## Protein content of primary human brain pericytes co-infected with HIV-1 and SARS-CoV-2 (1 to 270 of 6501)

Pericytes cultured from healthy human brain cortex were infected with the macrophage-tropic HIV-1 strain ADA and, a week later, with SARS-CoV-2. Whole-cell protein was collected 24 hours after the SARS-CoV-2 exposure and quantified with isobaric tags. Pericytes wrap brain capillaries and help maintain the blood-brain barrier, which both viruses are thought to compromise.

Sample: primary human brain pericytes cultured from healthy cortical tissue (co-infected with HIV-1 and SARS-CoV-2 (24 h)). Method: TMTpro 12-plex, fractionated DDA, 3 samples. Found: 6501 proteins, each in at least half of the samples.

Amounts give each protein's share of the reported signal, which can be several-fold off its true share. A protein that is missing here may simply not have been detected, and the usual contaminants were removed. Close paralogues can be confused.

| symbol | description | share (%) |
| --- | --- | --- |
| AHNAK | Neuroblast differentiation-associated protein AHNAK | 2.4 |
| VIM | Vimentin | 1.6 |
| PLEC | Plectin | 1.2 |
| SOD2 | Superoxide dismutase [Mn], mitochondrial | 0.91 |
| GAPDH | Glyceraldehyde-3-phosphate dehydrogenase | 0.87 |
| LMNA | Prelamin-A/C | 0.79 |
| NPM1 | Nucleophosmin | 0.77 |
| PDIA3 | Protein disulfide-isomerase A3 | 0.76 |
| MYH9 | Myosin-9 | 0.74 |
| ANXA2 | Annexin A2 | 0.69 |
| P4HB | Protein disulfide-isomerase | 0.68 |
| HSP90B1 | Endoplasmin | 0.58 |
| HSPA5 | Endoplasmic reticulum chaperone BiP | 0.56 |
| HSPD1 | 60 kDa heat shock protein, mitochondrial | 0.55 |
| FLNA | Filamin-A | 0.52 |
| NCL | Nucleolin | 0.44 |
| HSPA9 | Stress-70 protein, mitochondrial | 0.43 |
| PPIA | Peptidyl-prolyl cis-trans isomerase A | 0.41 |
| ENO1 | Alpha-enolase | 0.39 |
| SPTAN1 | Spectrin alpha chain, non-erythrocytic 1 | 0.39 |
| PKM | Pyruvate kinase PKM | 0.37 |
| HSPA8 | Heat shock cognate 71 kDa protein | 0.37 |
| CALR | Calreticulin | 0.35 |
| H4C1 | Histone H4 | 0.33 |
| ANXA1 | Annexin A1 | 0.33 |
| TLN1 | Talin-1 | 0.32 |
| CKAP4 | Cytoskeleton-associated protein 4 | 0.32 |
| RRBP1 | Ribosome-binding protein 1 | 0.31 |
| FLNC | Filamin-C | 0.3 |
| PGK1 | Phosphoglycerate kinase 1 | 0.3 |
| ANPEP | Aminopeptidase N | 0.3 |
| HNRNPA2B1 | Heterogeneous nuclear ribonucleoproteins A2/B1 | 0.29 |
| ANXA5 | Annexin A5 | 0.29 |
| FLNB | Filamin-B | 0.28 |
| ATP5F1A | ATP synthase F(1) complex subunit alpha, mitochondrial | 0.28 |
| TPI1 | Triosephosphate isomerase | 0.27 |
| DYNC1H1 | Cytoplasmic dynein 1 heavy chain 1 | 0.26 |
| ANXA6 | Annexin A6 | 0.26 |
| VCL | Vinculin | 0.26 |
| LGALS1 | Galectin-1 | 0.26 |
| ACTN4 | Alpha-actinin-4 | 0.26 |
| TALDO1 | Transaldolase | 0.25 |
| LRP1 | Prolow-density lipoprotein receptor-related protein 1 | 0.25 |
| MAP4 | Microtubule-associated protein 4 | 0.24 |
| STIP1 | Stress-induced-phosphoprotein 1 | 0.24 |
| TKT | Transketolase | 0.24 |
| PPL | Periplakin | 0.23 |
| KTN1 | Kinectin | 0.23 |
| AKR1B1 | Aldo-keto reductase family 1 member B1 | 0.22 |
| FN1 | Fibronectin | 0.22 |
| SPTBN1 | Spectrin beta chain, non-erythrocytic 1 | 0.21 |
| TXN | Thioredoxin | 0.21 |
| ASPH | Aspartyl/asparaginyl beta-hydroxylase | 0.2 |
| EEF2 | Elongation factor 2 | 0.2 |
| CLTC | Clathrin heavy chain 1 | 0.2 |
| HSP90AB1 | Heat shock protein HSP 90-beta | 0.2 |
| SSB | Lupus La protein | 0.19 |
| HNRNPM | Heterogeneous nuclear ribonucleoprotein M | 0.19 |
| AHNAK2 | Protein AHNAK2 | 0.19 |
| HSPE1 | 10 kDa heat shock protein, mitochondrial | 0.18 |
| VCP | Transitional endoplasmic reticulum ATPase | 0.18 |
| PRKDC | DNA-dependent protein kinase catalytic subunit | 0.18 |
| MSN | Moesin | 0.18 |
| FKBP5 | Peptidyl-prolyl cis-trans isomerase FKBP5 | 0.18 |
| PRDX1 | Peroxiredoxin-1 | 0.18 |
| ALDOA | Fructose-bisphosphate aldolase A | 0.18 |
| LDHA | L-lactate dehydrogenase A chain | 0.18 |
| LDHB | L-lactate dehydrogenase B chain | 0.18 |
| PPIB | Peptidyl-prolyl cis-trans isomerase B | 0.17 |
| PDIA4 | Protein disulfide-isomerase A4 | 0.17 |
| HSD17B4 | Peroxisomal multifunctional enzyme type 2 | 0.17 |
| LMNB1 | Lamin-B1 | 0.17 |
| EEF1A1 | Elongation factor 1-alpha 1 | 0.17 |
| CANX | Calnexin | 0.17 |
| HNRNPU | Heterogeneous nuclear ribonucleoprotein U | 0.16 |
| HADHA | Trifunctional enzyme subunit alpha, mitochondrial | 0.16 |
| MX1 | Interferon-induced GTP-binding protein Mx1 | 0.16 |
| H1-5 | Histone H1.5 | 0.16 |
| HNRNPA1 | Heterogeneous nuclear ribonucleoprotein A1 | 0.16 |
| FASN | Fatty acid synthase | 0.16 |
| MVP | Major vault protein | 0.15 |
| ATP5F1B | ATP synthase F(1) complex subunit beta, mitochondrial | 0.15 |
| HNRNPK | Heterogeneous nuclear ribonucleoprotein K | 0.15 |
| VDAC1 | Non-selective voltage-gated ion channel VDAC1 | 0.15 |
| PDIA6 | Protein disulfide-isomerase A6 | 0.15 |
| HSPA4 | Heat shock 70 kDa protein 4 | 0.15 |
| CAVIN1 | Caveolae-associated protein 1 | 0.15 |
| IMMT | MICOS complex subunit MIC60 | 0.15 |
| TPR | Nucleoprotein TPR | 0.15 |
| PRDX6 | Peroxiredoxin-6 | 0.15 |
| LMNB2 | Lamin-B2 | 0.15 |
| PRKCSH | Glucosidase 2 subunit beta | 0.15 |
| IGF2R | Cation-independent mannose-6-phosphate receptor | 0.15 |
| HSP90AA1 | Heat shock protein HSP 90-alpha | 0.14 |
| ACTB | Actin, cytoplasmic 1 | 0.14 |
| ACTN1 | Alpha-actinin-1 | 0.14 |
| CTTN | Src substrate cortactin | 0.14 |
| TTN | Titin | 0.14 |
| HSPB1 | Heat shock protein beta-1 | 0.14 |
| PARK7 | Parkinson disease protein 7 | 0.14 |
| ACSL1 | Long-chain-fatty-acid--CoA ligase 1 | 0.14 |
| EIF4G1 | Eukaryotic translation initiation factor 4 gamma 1 | 0.14 |
| IQGAP1 | Ras GTPase-activating-like protein IQGAP1 | 0.14 |
| HNRNPC | Heterogeneous nuclear ribonucleoproteins C1/C2 | 0.14 |
| RPS19 | Small ribosomal subunit protein eS19 | 0.13 |
| S100A10 | Protein S100-A10 | 0.13 |
| BCAP31 | B-cell receptor-associated protein 31 | 0.13 |
| RPS2 | Small ribosomal subunit protein uS5 | 0.13 |
| ARHGDIA | Rho GDP-dissociation inhibitor 1 | 0.13 |
| STAT1 | Signal transducer and activator of transcription 1-alpha/beta | 0.12 |
| RPS3A | Small ribosomal subunit protein eS1 | 0.12 |
| HK1 | Hexokinase-1 | 0.12 |
| UBA1 | Ubiquitin-like modifier-activating enzyme 1 | 0.12 |
| HNRNPA3 | Heterogeneous nuclear ribonucleoprotein A3 | 0.12 |
| ITGB1 | Integrin beta-1 | 0.12 |
| RPN1 | Dolichyl-diphosphooligosaccharide--protein glycosyltransferase subunit 1 | 0.12 |
| HDLBP | Vigilin | 0.12 |
| CCT5 | T-complex protein 1 subunit epsilon | 0.12 |
| UCHL1 | Ubiquitin carboxyl-terminal hydrolase isozyme L1 | 0.12 |
| PC | Pyruvate carboxylase, mitochondrial | 0.12 |
| CAP1 | Adenylyl cyclase-associated protein 1 | 0.12 |
| HNRNPAB | Heterogeneous nuclear ribonucleoprotein A/B | 0.12 |
| CALD1 | Caldesmon | 0.12 |
| NUMA1 | Nuclear mitotic apparatus protein 1 | 0.12 |
| SFPQ | Splicing factor, proline- and glutamine-rich | 0.11 |
| H2AC20 | Histone H2A type 2-C | 0.11 |
| RPL19 | Large ribosomal subunit protein eL19 | 0.11 |
| RACK1 | Small ribosomal subunit protein RACK1 | 0.11 |
| SOD1 | Superoxide dismutase [Cu-Zn] | 0.11 |
| HSPA1B | Heat shock 70 kDa protein 1B | 0.11 |
| WDR1 | WD repeat-containing protein 1 | 0.11 |
| RCN1 | Reticulocalbin-1 | 0.11 |
| VAPA | Vesicle-associated membrane protein-associated protein A | 0.11 |
| MAP1B | Microtubule-associated protein 1B | 0.11 |
| RPL3 | Large ribosomal subunit protein uL3 | 0.11 |
| G6PD | Glucose-6-phosphate 1-dehydrogenase | 0.11 |
| SND1 | Staphylococcal nuclease domain-containing protein 1 | 0.11 |
| LRPPRC | Leucine-rich PPR motif-containing protein, mitochondrial | 0.11 |
| ATP1A1 | Sodium/potassium-transporting ATPase subunit alpha-1 | 0.11 |
| HYOU1 | Hypoxia up-regulated protein 1 | 0.11 |
| SERPINH1 | Serpin H1 | 0.11 |
| TAGLN2 | Transgelin-2 | 0.1 |
| EEF1B2 | Elongation factor 1-beta | 0.1 |
| PYGB | Glycogen phosphorylase, brain form | 0.1 |
| NME2 | Nucleoside diphosphate kinase B | 0.1 |
| MATR3 | Matrin-3 | 0.1 |
| PSME1 | Proteasome activator complex subunit 1 | 0.1 |
| NAMPT | Nicotinamide phosphoribosyltransferase | 0.1 |
| PLIN3 | Perilipin-3 | 0.1 |
| PLOD2 | Procollagen-lysine,2-oxoglutarate 5-dioxygenase 2 | 0.1 |
| CTSD | Cathepsin D | 0.1 |
| RPL6 | Large ribosomal subunit protein eL6 | 0.1 |
| RPS11 | Small ribosomal subunit protein uS17 | 0.1 |
| ACLY | ATP-citrate synthase | 0.099 |
| CCT2 | T-complex protein 1 subunit beta | 0.099 |
| XRCC6 | X-ray repair cross-complementing protein 6 | 0.099 |
| HNRNPD | Heterogeneous nuclear ribonucleoprotein D0 | 0.099 |
| ILF3 | Interleukin enhancer-binding factor 3 | 0.098 |
| LASP1 | LIM and SH3 domain protein 1 | 0.098 |
| PSME2 | Proteasome activator complex subunit 2 | 0.097 |
| PML | Protein PML | 0.096 |
| YWHAZ | 14-3-3 protein zeta/delta | 0.095 |
| MDH2 | Malate dehydrogenase, mitochondrial | 0.095 |
| TXNDC5 | Thioredoxin domain-containing protein 5 | 0.095 |
| NOLC1 | Nucleolar and coiled-body phosphoprotein 1 | 0.094 |
| TRIM28 | Transcription intermediary factor 1-beta | 0.094 |
| CCT8 | T-complex protein 1 subunit theta | 0.094 |
| LRPAP1 | Alpha-2-macroglobulin receptor-associated protein | 0.093 |
| MYOF | Myoferlin | 0.093 |
| GPI | Glucose-6-phosphate isomerase | 0.093 |
| NT5E | 5'-nucleotidase | 0.092 |
| PSMD2 | 26S proteasome non-ATPase regulatory subunit 2 | 0.092 |
| GANAB | Neutral alpha-glucosidase AB | 0.091 |
| PCNA | Proliferating cell nuclear antigen | 0.091 |
| ALDH1L1 | Cytosolic 10-formyltetrahydrofolate dehydrogenase | 0.091 |
| CLIC1 | Chloride intracellular channel protein 1 | 0.09 |
| TUFM | Elongation factor Tu, mitochondrial | 0.09 |
| VDAC2 | Non-selective voltage-gated ion channel VDAC2 | 0.09 |
| PGD | 6-phosphogluconate dehydrogenase, decarboxylating | 0.09 |
| XRCC5 | X-ray repair cross-complementing protein 5 | 0.089 |
| NONO | Non-POU domain-containing octamer-binding protein | 0.088 |
| KHSRP | Far upstream element-binding protein 2 | 0.088 |
| EEA1 | Early endosome antigen 1 | 0.088 |
| IFI16 | Gamma-interferon-inducible protein 16 | 0.087 |
| RPS9 | Small ribosomal subunit protein uS4 | 0.087 |
| CAV1 | Caveolin-1 | 0.087 |
| LRRC59 | Leucine-rich repeat-containing protein 59 | 0.087 |
| TFRC | Transferrin receptor protein 1 | 0.086 |
| P4HA1 | Prolyl 4-hydroxylase subunit alpha-1 | 0.086 |
| PFN1 | Profilin-1 | 0.086 |
| RPL5 | Large ribosomal subunit protein uL18 | 0.086 |
| HNRNPF | Heterogeneous nuclear ribonucleoprotein F | 0.086 |
| S100A6 | Protein S100-A6 | 0.086 |
| THRAP3 | Thyroid hormone receptor-associated protein 3 | 0.086 |
| RPS3 | Small ribosomal subunit protein uS3 | 0.086 |
| RPL4 | Large ribosomal subunit protein uL4 | 0.085 |
| CCT7 | T-complex protein 1 subunit eta | 0.084 |
| CTSB | Cathepsin B | 0.084 |
| GCN1 | Stalled ribosome sensor GCN1 | 0.084 |
| RPL10A | Large ribosomal subunit protein uL1 | 0.084 |
| RPL7 | Large ribosomal subunit protein uL30 | 0.084 |
| KPNB1 | Importin subunit beta-1 | 0.084 |
| LAP3 | Cytosol aminopeptidase | 0.084 |
| CCT3 | T-complex protein 1 subunit gamma | 0.083 |
| CFL1 | Cofilin-1 | 0.083 |
| FUBP1 | Far upstream element-binding protein 1 | 0.083 |
| EIF3A | Eukaryotic translation initiation factor 3 subunit A | 0.083 |
| SERBP1 | SERPINE1 mRNA-binding protein 1 | 0.083 |
| GOLGB1 | Golgin subfamily B member 1 | 0.082 |
| DHX9 | ATP-dependent RNA helicase A | 0.082 |
| SRSF3 | Serine/arginine-rich splicing factor 3 | 0.081 |
| NPC2 | NPC intracellular cholesterol transporter 2 | 0.081 |
| RPS25 | Small ribosomal subunit protein eS25 | 0.081 |
| ADAR | Double-stranded RNA-specific adenosine deaminase | 0.08 |
| RPL21 | Large ribosomal subunit protein eL21 | 0.08 |
| TOMM70 | Mitochondrial import receptor subunit TOM70 | 0.08 |
| ACO2 | Aconitate hydratase, mitochondrial | 0.079 |
| COX4I1 | Cytochrome c oxidase subunit 4 isoform 1, mitochondrial | 0.079 |
| PRDX3 | Thioredoxin-dependent peroxide reductase, mitochondrial | 0.079 |
| CUL4B | Cullin-4B | 0.079 |
| DBI | Acyl-CoA-binding protein | 0.078 |
| EPHX1 | Epoxide hydrolase 1 | 0.078 |
| NNMT | Nicotinamide N-methyltransferase | 0.078 |
| CCT4 | T-complex protein 1 subunit delta | 0.078 |
| DDB1 | DNA damage-binding protein 1 | 0.078 |
| GLUD1 | Glutamate dehydrogenase 1, mitochondrial | 0.077 |
| ERAP1 | Endoplasmic reticulum aminopeptidase 1 | 0.077 |
| CAPRIN1 | Caprin-1 | 0.077 |
| CALU | Calumenin | 0.077 |
| HDGF | Hepatoma-derived growth factor | 0.077 |
| TCP1 | T-complex protein 1 subunit alpha | 0.077 |
| TCOF1 | Treacle protein | 0.076 |
| B2M | Beta-2-microglobulin | 0.076 |
| PA2G4 | Proliferation-associated protein 2G4 | 0.076 |
| PLS3 | Plastin-3 | 0.075 |
| EIF4B | Eukaryotic translation initiation factor 4B | 0.075 |
| EPRS1 | Bifunctional glutamate/proline--tRNA ligase | 0.074 |
| PHB2 | Prohibitin-2 | 0.074 |
| IDH1 | Isocitrate dehydrogenase [NADP] cytoplasmic | 0.074 |
| SF3B2 | Splicing factor 3B subunit 2 | 0.074 |
| GLG1 | Golgi apparatus protein 1 | 0.074 |
| HMGB1 | High mobility group protein B1 | 0.073 |
| COPB2 | Coatomer subunit beta' | 0.073 |
| RPS17 | Small ribosomal subunit protein eS17 | 0.072 |
| COPA | Coatomer subunit alpha | 0.072 |
| UGGT1 | UDP-glucose:glycoprotein glucosyltransferase 1 | 0.072 |
| MAOA | Amine oxidase [flavin-containing] A | 0.072 |
| PHB1 | Prohibitin 1 | 0.072 |
| NPEPPS | Puromycin-sensitive aminopeptidase | 0.072 |
| PDCD6IP | Programmed cell death 6-interacting protein | 0.072 |
| SEPTIN9 | Septin-9 | 0.071 |
| MTDH | Protein LYRIC | 0.071 |
| SLC25A3 | Solute carrier family 25 member 3 | 0.071 |
| DST | Dystonin | 0.071 |
| CCT6A | T-complex protein 1 subunit zeta | 0.071 |
| PDLIM1 | PDZ and LIM domain protein 1 | 0.071 |
| IFIT3 | Interferon-induced protein with tetratricopeptide repeats 3 | 0.07 |
| ETFB | Electron transfer flavoprotein subunit beta | 0.07 |
| RTN4 | Reticulon-4 | 0.07 |
| UTRN | Utrophin | 0.07 |
| PSMD1 | 26S proteasome non-ATPase regulatory subunit 1 | 0.07 |
| APOE | Apolipoprotein E | 0.069 |
| SAMHD1 | Deoxynucleoside triphosphate triphosphohydrolase SAMHD1 | 0.069 |
| RPS13 | Small ribosomal subunit protein uS15 | 0.069 |
| FH | Fumarate hydratase, mitochondrial | 0.069 |
| COPB1 | Coatomer subunit beta | 0.069 |
| CAT | Catalase | 0.069 |
| CNN3 | Calponin-3 | 0.069 |
| MYH10 | Myosin-10 | 0.069 |
| RPS21 | Small ribosomal subunit protein eS21 | 0.069 |

Cytoskeletal and scaffolding proteins lead the list (AHNAK, vimentin, plectin, filamins, non-muscle myosin-9), followed by ER chaperones and protein disulfide-isomerases, as expected for cultured mesenchymal cells. Aminopeptidase N (CD13), a commonly used pericyte marker, ranks high. Mitochondrial superoxide dismutase (SOD2) also ranks unusually high, near GAPDH.